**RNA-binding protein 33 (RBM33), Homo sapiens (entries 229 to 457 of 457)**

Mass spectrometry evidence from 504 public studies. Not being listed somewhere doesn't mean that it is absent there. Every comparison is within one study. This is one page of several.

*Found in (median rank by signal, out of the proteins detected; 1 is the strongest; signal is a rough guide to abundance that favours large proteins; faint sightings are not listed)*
- HFFF2 cells (Homo sapiens with Human betaherpesvirus 5)	rank 3800 of 6800 (1 study)
- lung adenocarcinoma cells	rank 3900 of 7100 (2 studies, 2100 to 5700)
- KM12L4a cells	rank 3500 of 5600 (1 study)
- KG-1a cells	rank 3600 of 6000 (1 study)
- LPS141 cells	rank 3800 of 6600 (1 study)
- A549-ACE2 cells (Homo sapiens with Severe acute respiratory syndrome-related coronavirus)	rank 3200 of 4800 (1 study)
- HL-60 cells	rank 3500 of 5700 (3 studies, 2300 to 3800)
- HLE-B3 cells	rank 3200 of 4600 (1 study)
- CD4+ T cells	rank 4200 of 7700 (2 studies, 3900 to 4400)
- CD8+ CAR-T cells	rank 3800 of 6400 (1 study)
- NCI-H2030 cells	rank 3700 of 6200 (1 study)
- Huh7 cells (Homo sapiens with Severe acute respiratory syndrome coronavirus 2)	rank 3600 of 5900 (2 studies, 2700 to 4600)
- tumor	rank 3700 of 6200 (1 study)
- cultured cancer cells	rank 4300 of 8300 (1 study)
- HEL92.1.7 cells	rank 3600 of 5800 (1 study)
- HUVEC	rank 4400 of 8500 (3 studies, 3700 to 4400)
- choroid plexus organoids	rank 3800 of 6300 (1 study)
- peripheral blood mononuclear cells	rank 3700 of 5900 (2 studies, 2800 to 4600)
- DLD-1 cells	rank 4200 of 7800 (4 studies, 1900 to 4400)
- PSN1 cells	rank 4500 of 8900 (1 study)
- SK-MEL-147 cells	rank 4300 of 8000 (1 study)
- BLM cells	rank 4200 of 7700 (1 study)
- colorectal tumor	rank 4300 of 8000 (2 studies, 3300 to 5400)
- GP2d cells	rank 3800 of 6200 (1 study)
- K029A cells	rank 3900 of 6600 (1 study)
- liver spheroids	rank 3700 of 5900 (1 study)
- A2780 cells	rank 4200 of 7600 (2 studies, 4000 to 4400)
- KG-1 cells	rank 3700 of 6000 (1 study)
- mobilized peripheral blood CD34+ cells	rank 4400 of 8300 (1 study)
- gastric cancer cell lines	rank 4200 of 7500 (1 study)
- MFM223 and MDA-MB-231 cells	rank 4000 of 6900 (1 study)
- SD-1 cells	rank 3700 of 5700 (1 study)
- Huh7 cells	rank 4300 of 7600 (7 studies, 2900 to 5000)
- low-grade serous ovarian carcinoma cell lines	rank 3600 of 5500 (1 study)
- leukemic stem/progenitor cells	rank 4400 of 7800 (1 study)
- HEL cells	rank 3700 of 5500 (1 study)
- CD4+CCR6+ T cells	rank 3500 of 5000 (1 study)
- EGI-1 cells	rank 3800 of 5800 (1 study)
- NCI-H292 cells	rank 3800 of 6000 (1 study)
- SW1990 cells	rank 4100 of 7000 (1 study)
- SET-2 cells	rank 3800 of 5900 (1 study)
- DKFZ-BT66 cells	rank 3800 of 5700 (1 study)
- 22Rv1 cells	rank 3800 of 6000 (3 studies, 2900 to 4100)
- induced hepatocytes	rank 3800 of 5900 (1 study)
- osteosarcoma cells	rank 4200 of 7100 (1 study)
- transplanted colon organoids	rank 4100 of 6700 (1 study)
- brain endothelial cells	rank 4600 of 8500 (1 study)
- SKOV3-IP1 cells	rank 4000 of 6300 (1 study)
- kidney tubular epithelial cells	rank 4800 of 9200 (1 study)
- Ewing sarcoma cells	rank 4300 of 7300 (1 study)
- A375R cells	rank 3800 of 5600 (1 study)
- HAP1 cells	rank 4300 of 7100 (9 studies, middle half 3000 to 4500)
- LM3 cells	rank 3700 of 5300 (1 study)
- endothelial colony forming cells	rank 4600 of 8300 (1 study)
- aortic endothelial cells	rank 4700 of 8600 (1 study)
- NCI-H1975 cells	rank 4500 of 7900 (1 study)
- LNCaP cells	rank 4000 of 6300 (2 studies, 3700 to 4400)
- kidney endothelial cells	rank 4700 of 8500 (1 study)
- lung endothelial cells	rank 4700 of 8500 (1 study)
- A549 cells (Homo sapiens with Simian adenovirus Y25 with Severe acute respiratory syndrome coronavirus 2)	rank 4100 of 6400 (1 study)
- WM239A cells	rank 4300 of 7200 (1 study)
- giant cell tumor of bone cells	rank 4300 of 7000 (1 study)
- RCC4 cells	rank 4100 of 6300 (1 study)
- retinal pigment epithelium	rank 4300 of 7100 (1 study)
- pancreatic neuroendocrine neoplasm	rank 4300 of 7000 (1 study)
- articular chondrocytes	rank 4400 of 7200 (1 study)
- differentiated neural progenitor cells	rank 4000 of 5900 (1 study)
- Mast97 cells	rank 4900 of 8700 (1 study)
- A431 cells	rank 4600 of 7900 (1 study)
- 293T cells	rank 4500 of 7600 (1 study)
- 293T cells (Homo sapiens with Severe acute respiratory syndrome coronavirus 2)	rank 4500 of 7600 (1 study)
- KM12SM cells	rank 4300 of 6700 (1 study)
- exocrine pancreas	rank 4300 of 6700 (1 study)
- liver endothelial cells	rank 4800 of 8400 (1 study)
- iPSC-derived myoblasts	rank 4000 of 5700 (1 study)
- SKM-1 cells	rank 4100 of 6000 (1 study)
- breast	rank 4000 of 5900 (1 study)
- HUVEC-CS cells	rank 4100 of 5900 (1 study)
- blood outgrowth endothelial cells	rank 4800 of 8300 (1 study)
- patient-derived tumoroids	rank 4300 of 6600 (1 study)
- bone marrow plasma cells	rank 4100 of 5900 (1 study)
- KM12C cells	rank 4400 of 6800 (1 study)
- dermal fibroblasts	rank 4300 of 6400 (3 studies, 3400 to 5100)
- cardiac endothelial cells	rank 4900 of 8400 (1 study)
- ovarian tumor	rank 4800 of 8100 (2 studies, 4200 to 5500)
- bone marrow mesenchymal stem cells	rank 4500 of 7100 (1 study)
- PEO1 cells	rank 4300 of 6300 (1 study)
- lentoid bodies	rank 5000 of 8700 (1 study)
- liver metastasis	rank 4500 of 7000 (1 study)
- HFFF2 cells	rank 4400 of 6700 (1 study)
- germinal vesicle oocytes	rank 4200 of 6000 (1 study)
- hTERT RPE-1 cells	rank 4800 of 7800 (2 studies, 4400 to 5300)
- iPSC-derived midbrain progenitor cells	rank 4500 of 6700 (1 study)
- iPSC-derived cardiac cells	rank 4500 of 6800 (1 study)
- iPSC-derived neural cells	rank 5000 of 8300 (1 study)
- cancer-associated fibroblasts	rank 4400 of 6400 (1 study)
- DAOY cells	rank 4700 of 7000 (1 study)
- osteoblasts	rank 4700 of 7100 (1 study)
- N/TERT-1 keratinocytes	rank 4600 of 6900 (1 study)
- HFFF-TERT fibroblasts (Homo sapiens with human cytomegalovirus)	rank 4800 of 7300 (1 study)
- pancreatic islets	rank 4700 of 6900 (1 study)
- metastatic pancreatic ductal adenocarcinoma tumor	rank 4700 of 7000 (1 study)
- 1BR3-hTERT cells	rank 4800 of 7400 (1 study)
- OV231 cells	rank 4800 of 7200 (1 study)
- MCF7 and T47D cells	rank 4900 of 7400 (1 study)
- embryoid bodies	rank 4900 of 7200 (1 study)
- iPSC-derived astrocytes (Homo sapiens with JC polyomavirus)	rank 5000 of 7600 (1 study)
- BE(2)-C cells	rank 5000 of 7400 (1 study)
- NCI-H1568 cells	rank 4900 of 7200 (1 study)
- foreskin fibroblasts	rank 5500 of 9000 (1 study)
- lung	rank 5900 of 9800 (2 studies, 5700 to 6000)
- LS1034 cells	rank 5300 of 7900 (1 study)
- head and neck squamous cell carcinoma tumor	rank 5700 of 9200 (1 study)
- iPSC-derived cardiomyocytes	rank 7400 of 11000 (1 study)

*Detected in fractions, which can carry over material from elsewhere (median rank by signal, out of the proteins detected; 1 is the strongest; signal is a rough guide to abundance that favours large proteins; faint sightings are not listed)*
- SU-DHL-5 cells, chromatin	rank 620 of 3400 (1 study)
- HEK293F cells, nucleus	rank 1200 of 5100 (1 study)

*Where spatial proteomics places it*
- nucleus	U2OS cells, NCI-H1568 cells, NCI-H1975 cells, NCI-H2009 cells, NCI-H727 cells, Flp-In 293 cells, THP-1 cells, iNeurons, CFBE41o- cells
- nucleosol	HCC827 cells, MCF7 cells, NCI-H322 cells

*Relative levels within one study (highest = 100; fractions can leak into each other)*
- HT-29 cells 100, induced pluripotent stem cells 92, RKO cells 52
- HEK293T cells 100, HCT116 cells 84, RPE1 cells 49, U2OS cells 49
- Jurkat cells 100, K562 cells 92, SK-MEL-2 cells 74, MCF7 cells 65, down to LPS141 cells 43
- MIA PaCa-2 cells 100, HPAC cells 94, Panc 10.05 cells 61, PANC-1 cells 59, down to SW1990 cells 34
- fractions of neural stem cells: nucleus 100, cytosol 47, whole 44

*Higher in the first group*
- FBL knockdown vs scrambled control, 96 h, in cultured human cells: 1.4× (n=3)
- invasive carcinoma vs FOXJ1-negative epithelium, in laser-microdissected epithelial cells from human fallopian tube lesions and high-grade serous carcinoma: 1.6× (n=6)
- doxycycline induction of GFP-TDP-43 wild type vs uninduced, in human HEK-293 cells with a doxycycline-inducible GFP-TDP-43 wild type transgene: 1.6× (n=4)
- hypoxia (1% O2, 1 week) vs normoxia (21% O2), in human HEK293 wild-type cells: 1.5× (n=3)
- iPSC 201B7 vs parental dermal fibroblasts, in human induced pluripotent stem cells 201B7 vs human dermal fibroblasts HDF1388 in culture: 5.2× (n=3)
- day 7 of differentiation vs day 0 iPSCs, in human Ff-I01 iPSCs differentiated into hepatocyte-like cells in 2D culture: 1.4× (n=3)
- differentiation day 1 (24 h) vs proliferating myoblasts (day -1), in immortalized human KM155C25 skeletal muscle satellite cells: 1.4× (n=3)
- doxycycline-induced expanded PABPN1 (Ala16) vs vehicle, in cytosolic fraction of human MB135 myoblasts with inducible PABPN1 Ala16: 1.9× (n=3)
- 5 uM brequinar (7 days) vs DMSO, in human PaTu-8902 pancreatic cancer cells: 1.4× (n=3)
- olaparib vs DMSO, both ARH3 knockout with 90 min H2O2, in chromatin fraction of human U2OS ARH3 knockout cells: 1.8× (n=4)

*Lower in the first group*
- 22Rv1 prostate cancer cells vs benign RWPE-1 cells, both in MEM, in human 22Rv1 prostate cancer cells vs human RWPE-1 benign prostate epithelial cells: 1.6× (n=3)
- cortical organoids (IDMA medium) vs undifferentiated iPSCs, in 10-week cortical organoids differentiated from human induced pluripotent stem cells vs human induced pluripotent stem cells (UCLiOO017-A-1 line): 2.1× (n=3)
- 5 µM FRB44 vs untreated, in patient-derived GNS166 glioma stem cells cultured as adherent neural stem cell cultures: 1.8× (n=4)
- MG132 vs DMSO in complete medium, in human HEK293T cells: 1.6× (n=4)
- MG132 vs DMSO in cysteine-free medium, in human HEK293T cells: 1.7× (n=4)
- narciclasine (24 h) vs DMSO, in human HMC3 microglial cells: 1.5× (n=3)
- dengue virus 2 infection vs mock, in empty-vector control cells, in human Huh7.5 hepatoma cells transduced with lentivirus: 1.8× (n=5)
- day 1 vs day 0 of neuronal differentiation, in H9 human embryonic stem cells differentiating into induced neurons by NGN2 induction: 1.5× (n=2)
- day 2 vs day 0 of neuronal differentiation, in H9 human embryonic stem cells differentiating into induced neurons by NGN2 induction: 1.4× (n=2)
- day 8 vs day 0 of neuronal differentiation, in H9 human embryonic stem cells differentiating into induced neurons by NGN2 induction: 1.7× (n=2)
- day 10 vs day 0 of neuronal differentiation, in H9 human embryonic stem cells differentiating into induced neurons by NGN2 induction: 1.5× (n=2); this study has 2 more such comparisons
- day 10 of neuronal differentiation vs undifferentiated iPSCs, in human KOLF2.1J iPSCs differentiated into neurons in culture: 1.5× (n=5)
- day 14 of neuronal differentiation vs undifferentiated iPSCs, in human KOLF2.1J iPSCs differentiated into neurons in culture: 1.8× (n=5)
- day 21 of neuronal differentiation vs undifferentiated iPSCs, in human KOLF2.1J iPSCs differentiated into neurons in culture: 2.2× (n=5)
- day 28 of neuronal differentiation vs undifferentiated iPSCs, in human KOLF2.1J iPSCs differentiated into neurons in culture: 3.1× (n=5)
- day 5 vs day 0 of doxycycline-induced NGN3 differentiation, in human NGN3-inducible iPSC-derived neurons (NGN3m line) differentiated in culture: 1.5× (n=3)
- day 5 vs day 3 of doxycycline-induced NGN3 differentiation, in human NGN3-inducible iPSC-derived neurons (NGN3m line) differentiated in culture: 1.7× (n=3)
- PMA-differentiated M0 macrophages vs undifferentiated THP-1 monocytes, in PMA-differentiated human THP-1 macrophages vs human THP-1 cells: 1.6× (n=3)

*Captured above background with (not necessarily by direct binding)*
- BRD9-TurboID vs mCherry-TurboID control, in streptavidin pull-downs of biotinylated proteins from human A549 cells expressing BRD9-TurboID vs streptavidin pull-downs of biotinylated proteins from human A549 cells expressing mCherry-TurboID: 4.7× (n=3)
- XIST RNA FISH+ labeling vs control, in streptavidin pull-downs of biotinylated proteins from fixed human cultured cells: 2.4× (n=3)
- BirA*-ARGLU1 pull-down vs BirA* alone, both vehicle-treated, in BioID streptavidin pull-downs of BirA*-ARGLU1 from human Flp-In T-REx 293 cells vs streptavidin pull-downs of BirA* control from human Flp-In T-REx 293 cells: 51× (n=2)
- BirA*-ALKBH5 pull-down vs BirA* alone, in streptavidin BioID pull-downs from human HEK293 T-REx Flp-In cells: 4.9× (n=3)
- BirA-ADAR1 p110 vs BirA-GFP, both interferon alpha 2a treated, in BioID proximity-labeling pull-downs from human Flp-In T-REx 293 cells: quantified only in p110 IFN (n=3)
- BirA-ADAR1 p110 vs BirA-GFP, both poly(I:C) treated, in BioID proximity-labeling pull-downs from human Flp-In T-REx 293 cells: 3.4× (n=3)
- BirA-ADAR1 p110 EAA mutant vs BirA-GFP, both interferon alpha 2a treated, in BioID proximity-labeling pull-downs from human Flp-In T-REx 293 cells: quantified only in p110 EAA IFN (n=3)
- BirA-ADAR1 p110 EAA mutant vs BirA-GFP, both poly(I:C) treated, in BioID proximity-labeling pull-downs from human Flp-In T-REx 293 cells: 2.2× (n=3)
- RNA4.9 sense probe vs antisense probe, in lncRNA RAP-MS pull-downs from human foreskin fibroblasts lytically infected with HCMV Toledo: quantified only in RNA4.9 sense (n=2)
- anti-IGF2BP3 pull-down vs control IgG, DMSO vehicle, in anti-IGF2BP3 or control IgG immunoprecipitates from human HCT116 cells: 49× (n=3)
- anti-IGF2BP3 pull-down vs control IgG, tunicamycin, in anti-IGF2BP3 or control IgG immunoprecipitates from human HCT116 cells: 55× (n=3)
- anti-IGF2BP3 pull-down with RNase wash vs control IgG, DMSO vehicle, in anti-IGF2BP3 or control IgG immunoprecipitates from human HCT116 cells: 38× (n=3)
- full-length RNPS1-TurboID vs NLS-TurboID control, in streptavidin pull-downs of biotinylated proteins from human HEK293 Flp-In T-REx cells expressing FLAG-TurboID constructs: quantified only in RNPS1 full-length (n=4)
- RNPS1 RRM-TurboID vs NLS-TurboID control, in streptavidin pull-downs of biotinylated proteins from human HEK293 Flp-In T-REx cells expressing FLAG-TurboID constructs: quantified only in RNPS1 RRM (n=4)
- EHMT2-BirA*Flag pull-down vs BirA*Flag alone, in streptavidin pull-downs from human HEK293 cells: 18× (n=3)
- tLT330-BirA*Flag pull-down vs BirA*Flag alone, in streptavidin pull-downs from human HEK293 cells: 4.2× (n=3)
- BirA-PABPN1 pull-down vs mock, both with non-targeting siRNA, in streptavidin pull-downs from human HEK 293-FT cells: quantified only in PABPN1 siNT (n=2)
- BmTyr with Cu labeling vs untransfected, in human HEK293T cells, nucleus proximity-labeling samples: 3.4× (n=3)
- N-terminal BirA-PAX3-FOXO1 proximity labelling vs BirA alone, in streptavidin pull-downs of biotinylated proteins from human HEK293T cells: 5× (n=4)
- C-terminal BirA-PAX3-FOXO1 proximity labelling vs BirA alone, in streptavidin pull-downs of biotinylated proteins from human HEK293T cells: 4× (n=4)
- organic solvent extraction followed by Ti4+-IMAC capture vs total cell lysate, in human 293T cells: quantified only in Ti4+-IMAC capture (n=3)
- BioID-Myc-EYA4 pull-down vs BioID-Myc alone, in streptavidin pull-downs of biotinylated proteins from human HEK293T cells expressing BioID-Myc constructs: 6× (n=4)
- TRMT112-BirA* pull-down vs eGFP-BirA*, in BioID streptavidin pull-downs from human HEK293T cells: 2.9× (n=5)
- EV RNA-tagged pull-down vs control, 1 h co-incubation, in RNA-binding protein pull-downs from human Jurkat T cells co-incubated with EVs from RBE cells: 4.8× (n=3)
- MYB ChIP vs IgG ChIP, both DMSO-treated, in ChIP pull-downs of crosslinked chromatin from human Jurkat cells: 6.2× (n=4)
- MYB ChIP vs IgG ChIP, both dTAG-treated, in ChIP pull-downs of crosslinked chromatin from human Jurkat cells: 3.7× (n=4)
- ERα-Flag BAR without doxycycline vs with doxycycline (ERα-Flag silenced), in anti-Flag BAR pull-downs from human MCF7-Tet-Off cells with inducible ERα-Flag: 8.9× (n=3)
- ERα BAR vs no-primary-antibody control, in BAR pull-downs from human MCF7 cells: 12× (n=3)
- ERα pull-down vs IgG, both dTRIM24-treated, in RIME pull-downs from human MCF-7 cells: quantified only in ER dTRIM24 (n=4)
- CXXC1 pull-down vs IgG control, in anti-IgG, anti-CXXC1 and anti-SETD1 immunoprecipitations from human multiple myeloma cells: quantified only in CXXC1 IP (n=4)
- C/EBPα p42-BirA vs BirA alone, in neutravidin pull-downs of biotinylated proteins from human NB4 cells expressing BirA ligase: 3× (n=8)
- TurboID-TRIM52 pull-down vs TurboID-EGFP pull-down, both untreated, in streptavidin pull-downs of biotinylated proteins from human RKO cells expressing TurboID-TRIM52 vs streptavidin pull-downs of biotinylated proteins from human RKO cells expressing TurboID-EGFP: 40× (n=3)
- TurboID-TRIM52 pull-down vs TurboID-EGFP pull-down, both with epoxomicin, in streptavidin pull-downs of biotinylated proteins from human RKO cells expressing TurboID-TRIM52 vs streptavidin pull-downs of biotinylated proteins from human RKO cells expressing TurboID-EGFP: 7× (n=3)
- miniTurbo-mCherry-p62 proximity labelling vs mCherry-p62 without miniTurbo, in streptavidin pull-downs of biotinylated proteins from human RPE1 cells stably expressing mCherry-p62: 2× (n=4)
- poly(I:C) vs poly(C), in nucleic acid affinity pull-downs from lysates of human THP-1 cells: 5.7× (n=4)

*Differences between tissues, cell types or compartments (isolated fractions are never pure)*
- microsomes vs cell lysate, in human HEK293T cells expressing cleavable epitope-tagged REEP5: 1.7× lower (n=3)
- CD44-negative GLAST-negative oligodendrocyte-like cells vs CD44-positive GLAST-positive astrocyte-like cells, in sorted cells of the IDH1-mutant astrocytoma-derived line LGG275 after growth factor withdrawal: 1.6× higher (n=3)
- nucleus vs whole cell input, in human neural stem cells: 2.2× higher (n=4)
- nucleus vs cytosol, in human neural stem cells: 2.1× higher (n=4)
- hSYN1::dTomato+ neurons vs SOX2::EGFP+ progenitors at day 40, in Homo sapiens: 1.4× higher (n=3)
- RKO cells vs iPSCs, in Homo sapiens: 1.8× lower (n=3)

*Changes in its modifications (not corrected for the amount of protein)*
- K756 acetylation (Q96EV2): MS-275 (3 µM, 24 h) vs untreated, in human HAP1 cells: 1.4× lower (n=3)
- K756 acetylation (Q96EV2): KANSL2 knockout vs wild type, in human JJN3 multiple myeloma cells: 1.4× higher (n=4)
- S1045 phosphorylation (Q96EV2): 8 days vs 0 min of differentiation, in human pluripotent stem cells differentiating into cerebral organoids: 1.8× higher (n=4)
- S205 phosphorylation (Q96EV2): CT45 siRNA vs control siRNA, carboplatin, in human 59M ovarian cancer cells: 2.4× lower (n=4)
- S205 phosphorylation (Q96EV2): MRTX1257 (24 h) vs DMSO, in human MIA PaCa-2 pancreatic cancer cells: 1.3× higher (n=4)
- S205 phosphorylation (Q96EV2): vvDD-IL2 vaccinia virus infection vs mock, in human PANC-1 pancreatic carcinoma cells: 1.4× lower (n=4)
- S205 phosphorylation (Q96EV2): okadaic acid vs untreated, in human retinal pigment epithelial cells: 1.5× lower (n=3)
- S233 phosphorylation (Q96EV2): LB-100 (4 µM, 12 h) vs untreated, in human SW-480 colorectal adenocarcinoma cells: 3.1× higher (n=4)
- S295 phosphorylation (Q96EV2): vvDD-IL2 vaccinia virus infection vs mock, in human PANC-1 pancreatic carcinoma cells: 1.8× higher (n=4)
- S41 phosphorylation (Q96EV2): CRP-XL (10 µg/ml, 5 min) vs resting, in washed blood platelets from healthy adult volunteers: 1.6× lower (n=5)
- S481 phosphorylation (Q96EV2): 10% serum (10 min) vs untreated, in human cardiac myocytes (HCM) in culture: 2× higher (n=4)
- S481 phosphorylation (Q96EV2): 10% serum (10 min) vs untreated, in human DLD-1 cells: 1.9× higher (n=4)
- S739 phosphorylation (Q96EV2): 10% serum (10 min) vs untreated, in human BT-474 cells: 34× higher (n=4)
- S741 phosphorylation (Q96EV2): cisplatin for 24 h vs untreated, V5 control cells, in human OVCAR5 ovarian cancer cells: 1.6× lower (n=4)
- S741 phosphorylation (Q96EV2): cisplatin for 24 h vs untreated, V5-CT45 cells, in human OVCAR5 ovarian cancer cells: 1.7× lower (n=4)
- S741 phosphorylation (Q96EV2): DYRK1B-SFB overexpression (doxycycline, 36 h) vs DYRK1B control line, in human RPE1 epithelial cells: 1.6× higher (n=2)
- S765 phosphorylation (Q96EV2): cardiac progenitor cell EVs (30 min) vs PBS, in human HMEC-1 microvascular endothelial cells: 1.5× higher (n=3)
- S765 phosphorylation (Q96EV2): cisplatin for 24 h vs untreated, V5-CT45 cells, in human OVCAR5 ovarian cancer cells: 2.6× lower (n=4)
- S765 phosphorylation (Q96EV2): DYRK1B-SFB overexpression (doxycycline, 36 h) vs DYRK1B control line, in human RPE1 epithelial cells: 1.3× higher (n=2)
- S765 phosphorylation (Q96EV2): differentiated adipocytes (solvent) vs preadipocytes, in differentiated human SGBS adipocytes at day 12 vs human SGBS preadipocytes: quantified only in preadipocytes (n=4)
- S849 phosphorylation (Q96EV2): SCF (8 min) vs untreated, in human skin-derived mast cells cultured from skin: 3.5× higher (n=3)
- S849 phosphorylation (Q96EV2): SCF (30 min) vs untreated, in human skin-derived mast cells cultured from skin: 2.7× higher (n=3)
- S849 phosphorylation (Q96EV2): SCF (8 min) vs untreated, in human skin-derived mast cells cultured from foreskin tissue: 3.5× higher (n=3)
- S849 phosphorylation (Q96EV2): SCF (30 min) vs untreated, in human skin-derived mast cells cultured from foreskin tissue: 2.7× higher (n=3)
- S973 phosphorylation (Q96EV2): VEGFA (15 min) vs untreated, in human coronary artery endothelial cells in culture: quantified only in VEGFA 15 min (n=4)
- S973 phosphorylation (Q96EV2): 10% serum (10 min) vs untreated, in human HaCaT cells: 3.4× higher (n=4)
- S973 phosphorylation (Q96EV2): activation for 15 min vs unstimulated, in human Jurkat T cells: 4.4× higher (n=3)
- S973 phosphorylation (Q96EV2): activation for 6 h vs unstimulated, in human Jurkat T cells: 3.4× higher (n=3)
- S973 phosphorylation (Q96EV2): activation for 18 h vs unstimulated, in human Jurkat T cells: 2.5× higher (n=3)
- S973 phosphorylation (Q96EV2): USP7 inhibitor (2 h) vs untreated, in human retinal pigment epithelial cells: 1.5× higher (n=3)
- S973 phosphorylation (Q96EV2): USP7 inhibitor (4 h) vs untreated, in human retinal pigment epithelial cells: 1.4× higher (n=2)
- S973 phosphorylation (Q96EV2): okadaic acid vs untreated, in human retinal pigment epithelial cells: 1.7× higher (n=3)
- S973 phosphorylation (Q96EV2): lipid-tethered Siglec-9 glycopolypeptide vs vehicle, both with LPS for 5 min, in CMAS knockout THP-1 macrophages stimulated with LPS: 1.8× higher (n=3)
- T946 phosphorylation (Q96EV2): 10% serum (10 min) vs untreated, in human cardiac myocytes (HCM) in culture: 4.3× higher (n=4)
- T946 phosphorylation (Q96EV2): 10% serum (10 min) vs untreated, in human ML-1 cells: 3× higher (n=4)
- Y835 phosphorylation (Q96EV2): 10% serum (10 min) vs untreated, in human DLD-1 cells: 2.9× higher (n=4)
- Y835 phosphorylation (Q96EV2): 10% serum (10 min) vs untreated, in human HepG2 cells: 25× lower (n=4)